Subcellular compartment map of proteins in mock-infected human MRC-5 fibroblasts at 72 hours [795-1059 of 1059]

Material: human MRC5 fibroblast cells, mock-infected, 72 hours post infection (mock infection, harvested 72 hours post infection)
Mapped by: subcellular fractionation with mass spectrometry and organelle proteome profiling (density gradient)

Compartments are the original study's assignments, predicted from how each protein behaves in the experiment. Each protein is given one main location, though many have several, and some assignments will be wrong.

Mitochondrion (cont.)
{"symbol": "MICU2", "protein name": "Calcium uptake protein 2, mitochondrial", "note": ""}
{"symbol": "MIPEP", "protein name": "Mitochondrial intermediate peptidase", "note": ""}
{"symbol": "MLYCD", "protein name": "Malonyl-CoA decarboxylase, mitochondrial", "note": ""}
{"symbol": "MMAA", "protein name": "Methylmalonic aciduria type A protein, mitochondrial", "note": ""}
{"symbol": "MMUT", "protein name": "Methylmalonyl-CoA mutase, mitochondrial", "note": ""}
{"symbol": "MPST", "protein name": "3-mercaptopyruvate sulfurtransferase", "note": ""}
{"symbol": "MRPL1", "protein name": "Large ribosomal subunit protein uL1m", "note": ""}
{"symbol": "MRPL10", "protein name": "Large ribosomal subunit protein uL10m", "note": ""}
{"symbol": "MRPL11", "protein name": "Large ribosomal subunit protein uL11m", "note": ""}
{"symbol": "MRPL12", "protein name": "Large ribosomal subunit protein bL12m", "note": ""}
{"symbol": "MRPL13", "protein name": "Large ribosomal subunit protein uL13m", "note": ""}
{"symbol": "MRPL15", "protein name": "Large ribosomal subunit protein uL15m", "note": ""}
{"symbol": "MRPL16", "protein name": "Large ribosomal subunit protein uL16m", "note": ""}
{"symbol": "MRPL17", "protein name": "Large ribosomal subunit protein bL17m", "note": ""}
{"symbol": "MRPL18", "protein name": "Large ribosomal subunit protein uL18m", "note": ""}
{"symbol": "MRPL19", "protein name": "Large ribosomal subunit protein bL19m", "note": ""}
{"symbol": "MRPL2", "protein name": "Large ribosomal subunit protein uL2m", "note": ""}
{"symbol": "MRPL20", "protein name": "Large ribosomal subunit protein bL20m", "note": ""}
{"symbol": "MRPL21", "protein name": "Large ribosomal subunit protein bL21m", "note": ""}
{"symbol": "MRPL22", "protein name": "Large ribosomal subunit protein uL22m", "note": ""}
{"symbol": "MRPL23", "protein name": "Large ribosomal subunit protein uL23m", "note": ""}
{"symbol": "MRPL24", "protein name": "Large ribosomal subunit protein uL24m", "note": ""}
{"symbol": "MRPL27", "protein name": "Large ribosomal subunit protein bL27m", "note": ""}
{"symbol": "MRPL3", "protein name": "Large ribosomal subunit protein uL3m", "note": ""}
{"symbol": "MRPL30", "protein name": "Large ribosomal subunit protein uL30m", "note": ""}
{"symbol": "MRPL34", "protein name": "Large ribosomal subunit protein bL34m", "note": ""}
{"symbol": "MRPL35", "protein name": "Large ribosomal subunit protein bL35m", "note": ""}
{"symbol": "MRPL37", "protein name": "Large ribosomal subunit protein mL37", "note": ""}
{"symbol": "MRPL38", "protein name": "Large ribosomal subunit protein mL38", "note": ""}
{"symbol": "MRPL39", "protein name": "Large ribosomal subunit protein mL39", "note": ""}
{"symbol": "MRPL4", "protein name": "Large ribosomal subunit protein uL4m", "note": ""}
{"symbol": "MRPL40", "protein name": "Large ribosomal subunit protein mL40", "note": ""}
{"symbol": "MRPL41", "protein name": "Large ribosomal subunit protein mL41", "note": ""}
{"symbol": "MRPL42", "protein name": "Large ribosomal subunit protein mL42", "note": ""}
{"symbol": "MRPL43", "protein name": "Large ribosomal subunit protein mL43", "note": ""}
{"symbol": "MRPL44", "protein name": "Large ribosomal subunit protein mL44", "note": ""}
{"symbol": "MRPL45", "protein name": "Large ribosomal subunit protein mL45", "note": ""}
{"symbol": "MRPL46", "protein name": "Large ribosomal subunit protein mL46", "note": ""}
{"symbol": "MRPL47", "protein name": "Large ribosomal subunit protein uL29m", "note": ""}
{"symbol": "MRPL48", "protein name": "Large ribosomal subunit protein mL48", "note": ""}
{"symbol": "MRPL49", "protein name": "Large ribosomal subunit protein mL49", "note": ""}
{"symbol": "MRPL50", "protein name": "Large ribosomal subunit protein mL50", "note": ""}
{"symbol": "MRPL51", "protein name": "Large ribosomal subunit protein mL51", "note": ""}
{"symbol": "MRPL53", "protein name": "Large ribosomal subunit protein mL53", "note": ""}
{"symbol": "MRPL57", "protein name": "Large ribosomal subunit protein mL63", "note": ""}
{"symbol": "MRPL58", "protein name": "Large ribosomal subunit protein mL62", "note": ""}
{"symbol": "MRPS11", "protein name": "Small ribosomal subunit protein uS11m", "note": ""}
{"symbol": "MRPS14", "protein name": "Small ribosomal subunit protein uS14m", "note": ""}
{"symbol": "MRPS15", "protein name": "Small ribosomal subunit protein uS15m", "note": ""}
{"symbol": "MRPS16", "protein name": "Small ribosomal subunit protein bS16m", "note": ""}
{"symbol": "MRPS18A", "protein name": "Large ribosomal subunit protein mL66", "note": ""}
{"symbol": "MRPS18B", "protein name": "Small ribosomal subunit protein mS40", "note": ""}
{"symbol": "MRPS2", "protein name": "Small ribosomal subunit protein uS2m", "note": ""}
{"symbol": "MRPS21", "protein name": "Small ribosomal subunit protein bS21m", "note": ""}
{"symbol": "MRPS22", "protein name": "Small ribosomal subunit protein mS22", "note": ""}
{"symbol": "MRPS23", "protein name": "Small ribosomal subunit protein mS23", "note": ""}
{"symbol": "MRPS26", "protein name": "Small ribosomal subunit protein mS26", "note": ""}
{"symbol": "MRPS27", "protein name": "Small ribosomal subunit protein mS27", "note": ""}
{"symbol": "MRPS28", "protein name": "Small ribosomal subunit protein bS1m", "note": ""}
{"symbol": "MRPS30", "protein name": "Large ribosomal subunit protein mL65", "note": ""}
{"symbol": "MRPS31", "protein name": "Small ribosomal subunit protein mS31", "note": ""}
{"symbol": "MRPS33", "protein name": "Small ribosomal subunit protein mS33", "note": ""}
{"symbol": "MRPS34", "protein name": "Small ribosomal subunit protein mS34", "note": ""}
{"symbol": "MRPS5", "protein name": "Small ribosomal subunit protein uS5m", "note": ""}
{"symbol": "MRPS6", "protein name": "Small ribosomal subunit protein bS6m", "note": ""}
{"symbol": "MRPS7", "protein name": "Small ribosomal subunit protein uS7m", "note": ""}
{"symbol": "MRPS9", "protein name": "Small ribosomal subunit protein uS9m", "note": ""}
{"symbol": "MRRF", "protein name": "Ribosome-recycling factor, mitochondrial", "note": ""}
{"symbol": "MT-CO2", "protein name": "Cytochrome c oxidase subunit 2", "note": ""}
{"symbol": "MT-CYB", "protein name": "Cytochrome b", "note": ""}
{"symbol": "MTARC2", "protein name": "Mitochondrial amidoxime reducing component 2", "note": ""}
{"symbol": "MTCH1", "protein name": "Mitochondrial carrier homolog 1", "note": ""}
{"symbol": "MTCH2", "protein name": "Mitochondrial carrier homolog 2", "note": ""}
{"symbol": "MTG1", "protein name": "Mitochondrial ribosome-associated GTPase 1", "note": ""}
{"symbol": "MTHFD1L", "protein name": "Monofunctional C1-tetrahydrofolate synthase, mitochondrial", "note": ""}
{"symbol": "MTHFD2", "protein name": "Bifunctional methylenetetrahydrofolate dehydrogenase/cyclohydrolase, mitochondrial", "note": ""}
{"symbol": "MTIF2", "protein name": "Translation initiation factor IF-2, mitochondrial", "note": ""}
{"symbol": "MTIF3", "protein name": "Translation initiation factor IF-3, mitochondrial", "note": ""}
{"symbol": "MTRES1", "protein name": "Mitochondrial transcription rescue factor 1", "note": ""}
{"symbol": "MTX1", "protein name": "Metaxin-1", "note": ""}
{"symbol": "MTX2", "protein name": "Metaxin-2", "note": ""}
{"symbol": "MTX3", "protein name": "Metaxin-3", "note": ""}
{"symbol": "NADK2", "protein name": "NAD kinase 2, mitochondrial", "note": ""}
{"symbol": "NARS2", "protein name": "Asparaginyl-tRNA synthetase", "note": ""}
{"symbol": "NAXE", "protein name": "NAD(P)H-hydrate epimerase", "note": ""}
{"symbol": "NDUFA10", "protein name": "NADH dehydrogenase [ubiquinone] 1 alpha subcomplex subunit 10, mitochondrial", "note": ""}
{"symbol": "NDUFA11", "protein name": "NADH dehydrogenase [ubiquinone] 1 alpha subcomplex subunit 11", "note": ""}
{"symbol": "NDUFA12", "protein name": "NADH dehydrogenase [ubiquinone] 1 alpha subcomplex subunit 12", "note": ""}
{"symbol": "NDUFA13", "protein name": "NADH dehydrogenase [ubiquinone] 1 alpha subcomplex subunit 13", "note": ""}
{"symbol": "NDUFA2", "protein name": "NADH dehydrogenase [ubiquinone] 1 alpha subcomplex subunit 2", "note": ""}
{"symbol": "NDUFA3", "protein name": "NADH dehydrogenase [ubiquinone] 1 alpha subcomplex subunit 3", "note": ""}
{"symbol": "NDUFA4", "protein name": "Cytochrome c oxidase subunit NDUFA4", "note": ""}
{"symbol": "NDUFA5", "protein name": "NADH dehydrogenase [ubiquinone] 1 alpha subcomplex subunit 5", "note": ""}
{"symbol": "NDUFA6", "protein name": "NADH dehydrogenase [ubiquinone] 1 alpha subcomplex subunit 6", "note": ""}
{"symbol": "NDUFA7", "protein name": "NADH dehydrogenase [ubiquinone] 1 alpha subcomplex subunit 7", "note": ""}
{"symbol": "NDUFA8", "protein name": "NADH dehydrogenase [ubiquinone] 1 alpha subcomplex subunit 8", "note": ""}
{"symbol": "NDUFA9", "protein name": "NADH dehydrogenase [ubiquinone] 1 alpha subcomplex subunit 9, mitochondrial", "note": ""}
{"symbol": "NDUFAB1", "protein name": "Acyl carrier protein, mitochondrial", "note": ""}
{"symbol": "NDUFAF1", "protein name": "Complex I intermediate-associated protein 30, mitochondrial", "note": ""}
{"symbol": "NDUFAF2", "protein name": "NADH dehydrogenase [ubiquinone] 1 alpha subcomplex assembly factor 2", "note": ""}
{"symbol": "NDUFAF3", "protein name": "NADH dehydrogenase [ubiquinone] 1 alpha subcomplex assembly factor 3", "note": ""}
{"symbol": "NDUFAF4", "protein name": "NADH dehydrogenase [ubiquinone] 1 alpha subcomplex assembly factor 4", "note": ""}
{"symbol": "NDUFAF5", "protein name": "Arginine-hydroxylase NDUFAF5, mitochondrial", "note": ""}
{"symbol": "NDUFB1", "protein name": "NADH dehydrogenase [ubiquinone] 1 beta subcomplex subunit 1", "note": ""}
{"symbol": "NDUFB10", "protein name": "NADH dehydrogenase [ubiquinone] 1 beta subcomplex subunit 10", "note": ""}
{"symbol": "NDUFB11", "protein name": "NADH dehydrogenase [ubiquinone] 1 beta subcomplex subunit 11, mitochondrial", "note": ""}
{"symbol": "NDUFB3", "protein name": "NADH dehydrogenase [ubiquinone] 1 beta subcomplex subunit 3", "note": ""}
{"symbol": "NDUFB4", "protein name": "NADH dehydrogenase [ubiquinone] 1 beta subcomplex subunit 4", "note": ""}
{"symbol": "NDUFB5", "protein name": "NADH dehydrogenase [ubiquinone] 1 beta subcomplex subunit 5, mitochondrial", "note": ""}
{"symbol": "NDUFB6", "protein name": "NADH dehydrogenase [ubiquinone] 1 beta subcomplex subunit 6", "note": ""}
{"symbol": "NDUFB7", "protein name": "NADH dehydrogenase [ubiquinone] 1 beta subcomplex subunit 7", "note": ""}
{"symbol": "NDUFB8", "protein name": "NADH dehydrogenase [ubiquinone] 1 beta subcomplex subunit 8, mitochondrial", "note": ""}
{"symbol": "NDUFB9", "protein name": "NADH dehydrogenase [ubiquinone] 1 beta subcomplex subunit 9", "note": ""}
{"symbol": "NDUFC1", "protein name": "NADH dehydrogenase [ubiquinone] 1 subunit C1, mitochondrial", "note": ""}
{"symbol": "NDUFC2-KCTD14", "protein name": "NADH dehydrogenase [ubiquinone] 1 subunit C2, isoform 2", "note": ""}
{"symbol": "NDUFS1", "protein name": "NADH-ubiquinone oxidoreductase 75 kDa subunit, mitochondrial", "note": ""}
{"symbol": "NDUFS2", "protein name": "NADH dehydrogenase [ubiquinone] iron-sulfur protein 2, mitochondrial", "note": ""}
{"symbol": "NDUFS3", "protein name": "NADH dehydrogenase [ubiquinone] iron-sulfur protein 3, mitochondrial", "note": ""}
{"symbol": "NDUFS5", "protein name": "NADH dehydrogenase [ubiquinone] iron-sulfur protein 5", "note": ""}
{"symbol": "NDUFS6", "protein name": "NADH dehydrogenase [ubiquinone] iron-sulfur protein 6, mitochondrial", "note": ""}
{"symbol": "NDUFV1", "protein name": "NADH dehydrogenase [ubiquinone] flavoprotein 1, mitochondrial", "note": ""}
{"symbol": "NDUFV2", "protein name": "NADH dehydrogenase [ubiquinone] flavoprotein 2, mitochondrial", "note": ""}
{"symbol": "NDUFV3", "protein name": "NADH dehydrogenase [ubiquinone] flavoprotein 3, mitochondrial", "note": ""}
{"symbol": "NFS1", "protein name": "Cysteine desulfurase", "note": ""}
{"symbol": "NFU1", "protein name": "NFU1 iron-sulfur cluster scaffold homolog, mitochondrial", "note": ""}
{"symbol": "NIPSNAP1", "protein name": "Protein NipSnap homolog 1", "note": ""}
{"symbol": "NIPSNAP2", "protein name": "Protein NipSnap homolog 2", "note": ""}
{"symbol": "NIPSNAP3A", "protein name": "Protein NipSnap homolog 3A", "note": "UniProt gives cytoplasm and cytosol"}
{"symbol": "NLN", "protein name": "Neurolysin, mitochondrial", "note": ""}
{"symbol": "NME4", "protein name": "Nucleoside diphosphate kinase, mitochondrial", "note": ""}
{"symbol": "NNT", "protein name": "NAD(P) transhydrogenase, mitochondrial", "note": ""}
{"symbol": "NSUN4", "protein name": "5-cytosine rRNA methyltransferase NSUN4", "note": ""}
{"symbol": "NT5C3A", "protein name": "Cytosolic 5'-nucleotidase 3A", "note": "UniProt gives cytoplasm and endoplasmic reticulum"}
{"symbol": "NT5DC2", "protein name": "5'-nucleotidase domain-containing protein 2", "note": "UniProt gives cytoplasm"}
{"symbol": "NT5DC3", "protein name": "5'-nucleotidase domain-containing protein 3", "note": ""}
{"symbol": "NUBPL", "protein name": "Iron-sulfur cluster transfer protein NUBPL", "note": ""}
{"symbol": "OAT", "protein name": "Ornithine aminotransferase, mitochondrial", "note": ""}
{"symbol": "OCIAD1", "protein name": "OCIA domain-containing protein 1", "note": "UniProt gives endosome"}
{"symbol": "OGDH", "protein name": "2-oxoglutarate dehydrogenase complex component E1", "note": ""}
{"symbol": "OPA1", "protein name": "Dynamin-like GTPase OPA1, mitochondrial", "note": ""}
{"symbol": "OSGEPL1", "protein name": "tRNA N6-adenosine threonylcarbamoyltransferase, mitochondrial", "note": ""}
{"symbol": "OXA1L", "protein name": "Mitochondrial inner membrane protein OXA1L", "note": ""}
{"symbol": "OXCT1", "protein name": "Succinyl-CoA:3-ketoacid coenzyme A transferase 1, mitochondrial", "note": ""}
{"symbol": "PARL", "protein name": "Presenilin-associated rhomboid-like protein, mitochondrial", "note": ""}
{"symbol": "PCCA", "protein name": "Propionyl-CoA carboxylase alpha chain, mitochondrial", "note": ""}
{"symbol": "PCCB", "protein name": "Propionyl-CoA carboxylase beta chain, mitochondrial", "note": ""}
{"symbol": "PCK2", "protein name": "Phosphoenolpyruvate carboxykinase [GTP], mitochondrial", "note": ""}
{"symbol": "PDE12", "protein name": "2',5'-phosphodiesterase 12", "note": ""}
{"symbol": "PDF", "protein name": "Peptide deformylase, mitochondrial", "note": ""}
{"symbol": "PDHA1", "protein name": "Pyruvate dehydrogenase E1 component subunit alpha, somatic form, mitochondrial", "note": ""}
{"symbol": "PDHB", "protein name": "Pyruvate dehydrogenase E1 component subunit beta, mitochondrial", "note": ""}
{"symbol": "PDHX", "protein name": "Pyruvate dehydrogenase protein X component, mitochondrial", "note": ""}
{"symbol": "PDK1", "protein name": "[Pyruvate dehydrogenase (acetyl-transferring)] kinase isozyme 1, mitochondrial", "note": ""}
{"symbol": "PDP1", "protein name": "[Pyruvate dehydrogenase [acetyl-transferring]]-phosphatase 1, mitochondrial", "note": ""}
{"symbol": "PDPR", "protein name": "Pyruvate dehydrogenase phosphatase regulatory subunit, mitochondrial", "note": ""}
{"symbol": "PGAM5", "protein name": "Serine/threonine-protein phosphatase PGAM5, mitochondrial", "note": ""}
{"symbol": "PHB1", "protein name": "Prohibitin 1", "note": ""}
{"symbol": "PHB2", "protein name": "Prohibitin-2", "note": ""}
{"symbol": "PITRM1", "protein name": "Presequence protease, mitochondrial", "note": ""}
{"symbol": "PLGRKT", "protein name": "Plasminogen receptor (KT)", "note": "UniProt gives cell membrane"}
{"symbol": "PMPCA", "protein name": "Mitochondrial-processing peptidase subunit alpha", "note": ""}
{"symbol": "PMPCB", "protein name": "Mitochondrial-processing peptidase subunit beta", "note": ""}
{"symbol": "PNKD", "protein name": "Probable thioesterase PNKD", "note": ""}
{"symbol": "PNPLA8", "protein name": "Calcium-independent phospholipase A2-gamma", "note": ""}
{"symbol": "PNPT1", "protein name": "Polyribonucleotide nucleotidyltransferase 1, mitochondrial", "note": ""}
{"symbol": "PPA2", "protein name": "Inorganic pyrophosphatase 2, mitochondrial", "note": ""}
{"symbol": "PPIF", "protein name": "Peptidyl-prolyl cis-trans isomerase F, mitochondrial", "note": ""}
{"symbol": "PRDX3", "protein name": "Thioredoxin-dependent peroxide reductase, mitochondrial", "note": ""}
{"symbol": "PRDX5", "protein name": "Peroxiredoxin-5, mitochondrial", "note": ""}
{"symbol": "PRORP", "protein name": "Mitochondrial ribonuclease P catalytic subunit", "note": ""}
{"symbol": "PTCD3", "protein name": "Small ribosomal subunit protein mS39", "note": ""}
{"symbol": "PTGES2", "protein name": "Prostaglandin E synthase 2", "note": "UniProt gives Golgi and cytoplasm"}
{"symbol": "PTRH1", "protein name": "Peptidyl-tRNA hydrolase", "note": ""}
{"symbol": "PUS1", "protein name": "Pseudouridylate synthase 1 homolog", "note": ""}
{"symbol": "PYCR1", "protein name": "Pyrroline-5-carboxylate reductase 1, mitochondrial", "note": ""}
{"symbol": "PYCR2", "protein name": "Pyrroline-5-carboxylate reductase 2", "note": ""}
{"symbol": "RARS2", "protein name": "Probable arginine--tRNA ligase, mitochondrial", "note": ""}
{"symbol": "RDH13", "protein name": "Retinol dehydrogenase 13", "note": ""}
{"symbol": "REXO2", "protein name": "Oligoribonuclease, mitochondrial", "note": ""}
{"symbol": "RHOT1", "protein name": "Mitochondrial Rho GTPase 1", "note": ""}
{"symbol": "RHOT2", "protein name": "Mitochondrial Rho GTPase 2", "note": ""}
{"symbol": "RIDA", "protein name": "2-iminobutanoate/2-iminopropanoate deaminase", "note": ""}
{"symbol": "RMDN1", "protein name": "Regulator of microtubule dynamics protein 1", "note": "UniProt gives cytoplasm and cytoskeleton"}
{"symbol": "RTN4IP1", "protein name": "NAD(P)H oxidoreductase RTN4IP1, mitochondrial", "note": ""}
{"symbol": "SAMM50", "protein name": "Sorting and assembly machinery component 50 homolog", "note": ""}
{"symbol": "SARS2", "protein name": "Serine--tRNA ligase, mitochondrial", "note": ""}
{"symbol": "SCO1", "protein name": "Protein SCO1 homolog, mitochondrial", "note": ""}
{"symbol": "SCO2", "protein name": "Protein SCO2 homolog, mitochondrial", "note": ""}
{"symbol": "SDHA", "protein name": "Succinate dehydrogenase [ubiquinone] flavoprotein subunit, mitochondrial", "note": ""}
{"symbol": "SDHB", "protein name": "Succinate dehydrogenase [ubiquinone] iron-sulfur subunit, mitochondrial", "note": ""}
{"symbol": "SFXN1", "protein name": "Sideroflexin-1", "note": ""}
{"symbol": "SFXN3", "protein name": "Sideroflexin-3", "note": ""}
{"symbol": "SHMT2", "protein name": "Serine hydroxymethyltransferase, mitochondrial", "note": ""}
{"symbol": "SIRT3", "protein name": "NAD-dependent protein deacetylase sirtuin-3, mitochondrial", "note": ""}
{"symbol": "SLC25A1", "protein name": "Tricarboxylate transport protein, mitochondrial", "note": ""}
{"symbol": "SLC25A11", "protein name": "Mitochondrial 2-oxoglutarate/malate carrier protein", "note": ""}
{"symbol": "SLC25A12", "protein name": "Electrogenic aspartate/glutamate antiporter SLC25A12, mitochondrial", "note": ""}
{"symbol": "SLC25A13", "protein name": "Electrogenic aspartate/glutamate antiporter SLC25A13, mitochondrial", "note": ""}
{"symbol": "SLC25A20", "protein name": "Mitochondrial carnitine/acylcarnitine carrier protein", "note": ""}
{"symbol": "SLC25A22", "protein name": "Mitochondrial glutamate carrier 1", "note": ""}
{"symbol": "SLC25A24", "protein name": "Mitochondrial adenyl nucleotide antiporter SLC25A24", "note": ""}
{"symbol": "SLC25A3", "protein name": "Solute carrier family 25 member 3", "note": ""}
{"symbol": "SLC25A4", "protein name": "ADP/ATP translocase 1", "note": ""}
{"symbol": "SLC25A46", "protein name": "Mitochondrial outer membrane protein SLC25A46", "note": ""}
{"symbol": "SLC25A6", "protein name": "ADP/ATP translocase 3", "note": ""}
{"symbol": "SLIRP", "protein name": "SRA stem-loop-interacting RNA-binding protein, mitochondrial", "note": ""}
{"symbol": "SOD2", "protein name": "Superoxide dismutase [Mn], mitochondrial", "note": ""}
{"symbol": "SPATA20", "protein name": "Spermatogenesis-associated protein 20", "note": "UniProt gives secreted"}
{"symbol": "SPRYD4", "protein name": "SPRY domain-containing protein 4", "note": ""}
{"symbol": "SQOR", "protein name": "Sulfide:quinone oxidoreductase, mitochondrial", "note": ""}
{"symbol": "SSBP1", "protein name": "Single-stranded DNA-binding protein, mitochondrial", "note": ""}
{"symbol": "SUCLA2", "protein name": "Succinate--CoA ligase [ADP-forming] subunit beta, mitochondrial", "note": ""}
{"symbol": "SUCLG1", "protein name": "Succinate--CoA ligase [ADP/GDP-forming] subunit alpha, mitochondrial", "note": ""}
{"symbol": "SUCLG2", "protein name": "Succinate--CoA ligase [GDP-forming] subunit beta, mitochondrial", "note": ""}
{"symbol": "SUPV3L1", "protein name": "ATP-dependent RNA helicase SUPV3L1, mitochondrial", "note": ""}
{"symbol": "SURF1", "protein name": "Surfeit locus protein 1", "note": ""}
{"symbol": "SYNJ2BP", "protein name": "Synaptojanin-2-binding protein", "note": ""}
{"symbol": "TACO1", "protein name": "Translational activator of cytochrome c oxidase 1", "note": ""}
{"symbol": "TARS2", "protein name": "Threonine--tRNA ligase, mitochondrial", "note": ""}
{"symbol": "TBRG4", "protein name": "FAST kinase domain-containing protein 4", "note": ""}
{"symbol": "TFAM", "protein name": "Transcription factor A, mitochondrial", "note": ""}
{"symbol": "TFB1M", "protein name": "Dimethyladenosine transferase 1, mitochondrial", "note": ""}
{"symbol": "TFB2M", "protein name": "Dimethyladenosine transferase 2, mitochondrial", "note": ""}
{"symbol": "TIMM10", "protein name": "Mitochondrial import inner membrane translocase subunit Tim10", "note": ""}
{"symbol": "TIMM13", "protein name": "Mitochondrial import inner membrane translocase subunit Tim13", "note": ""}
{"symbol": "TIMM21", "protein name": "Mitochondrial import inner membrane translocase subunit Tim21", "note": ""}
{"symbol": "TIMM44", "protein name": "Mitochondrial import inner membrane translocase subunit TIM44", "note": ""}
{"symbol": "TIMM50", "protein name": "Mitochondrial import inner membrane translocase subunit TIM50", "note": ""}
{"symbol": "TIMM8A", "protein name": "Mitochondrial import inner membrane translocase subunit Tim8 A", "note": ""}
{"symbol": "TIMM8B", "protein name": "Mitochondrial import inner membrane translocase subunit Tim8 B", "note": ""}
{"symbol": "TIMM9", "protein name": "Mitochondrial import inner membrane translocase subunit Tim9", "note": ""}
{"symbol": "TIMMDC1", "protein name": "Complex I assembly factor TIMMDC1, mitochondrial", "note": ""}
{"symbol": "TK2", "protein name": "Thymidine kinase 2, mitochondrial", "note": ""}
{"symbol": "TMEM11", "protein name": "Transmembrane protein 11, mitochondrial", "note": ""}
{"symbol": "TMEM65", "protein name": "Transmembrane protein 65", "note": ""}
{"symbol": "TMLHE", "protein name": "Trimethyllysine dioxygenase, mitochondrial", "note": ""}
{"symbol": "TOMM22", "protein name": "Mitochondrial import receptor subunit TOM22 homolog", "note": ""}
{"symbol": "TOMM40", "protein name": "Mitochondrial import receptor subunit TOM40 homolog", "note": ""}
{"symbol": "TOMM5", "protein name": "Mitochondrial import receptor subunit TOM5 homolog", "note": ""}
{"symbol": "TOMM70", "protein name": "Mitochondrial import receptor subunit TOM70", "note": ""}
{"symbol": "TOP1", "protein name": "DNA topoisomerase 1", "note": "UniProt gives nucleus and nucleolus"}
{"symbol": "TRABD", "protein name": "TraB domain-containing protein", "note": ""}
{"symbol": "TRAP1", "protein name": "Heat shock protein 75 kDa, mitochondrial", "note": ""}
{"symbol": "TRMT10C", "protein name": "tRNA methyltransferase 10 homolog C", "note": ""}
{"symbol": "TSFM", "protein name": "Elongation factor Ts, mitochondrial", "note": ""}
{"symbol": "TST", "protein name": "Thiosulfate sulfurtransferase", "note": ""}
{"symbol": "TTC19", "protein name": "Tetratricopeptide repeat protein 19, mitochondrial", "note": ""}
{"symbol": "TUFM", "protein name": "Elongation factor Tu, mitochondrial", "note": ""}
{"symbol": "TXN2", "protein name": "Thioredoxin, mitochondrial", "note": ""}
{"symbol": "TXNRD2", "protein name": "Thioredoxin reductase 2, mitochondrial", "note": ""}
{"symbol": "UQCC1", "protein name": "Ubiquinol-cytochrome c reductase complex assembly factor 1", "note": ""}
{"symbol": "UQCC2", "protein name": "Ubiquinol-cytochrome c reductase complex assembly factor 2", "note": ""}
{"symbol": "UQCR10", "protein name": "Cytochrome b-c1 complex subunit 9", "note": ""}
{"symbol": "UQCRB", "protein name": "Cytochrome b-c1 complex subunit 7", "note": ""}
{"symbol": "UQCRC1", "protein name": "Cytochrome b-c1 complex subunit 1, mitochondrial", "note": ""}
{"symbol": "UQCRC2", "protein name": "Cytochrome b-c1 complex subunit 2, mitochondrial", "note": ""}
{"symbol": "UQCRFS1", "protein name": "Cytochrome b-c1 complex subunit Rieske, mitochondrial", "note": ""}
{"symbol": "UQCRH", "protein name": "Cytochrome b-c1 complex subunit 6, mitochondrial", "note": ""}
{"symbol": "UQCRQ", "protein name": "Cytochrome b-c1 complex subunit 8", "note": ""}
{"symbol": "VDAC2", "protein name": "Non-selective voltage-gated ion channel VDAC2", "note": ""}
{"symbol": "VDAC3", "protein name": "Non-selective voltage-gated ion channel VDAC3", "note": ""}
{"symbol": "VWA8", "protein name": "von Willebrand factor A domain-containing protein 8", "note": ""}
{"symbol": "XPNPEP3", "protein name": "Xaa-Pro aminopeptidase 3", "note": ""}
{"symbol": "YARS2", "protein name": "Tyrosine--tRNA ligase, mitochondrial", "note": ""}
{"symbol": "YME1L1", "protein name": "ATP-dependent zinc metalloprotease YME1L1", "note": ""}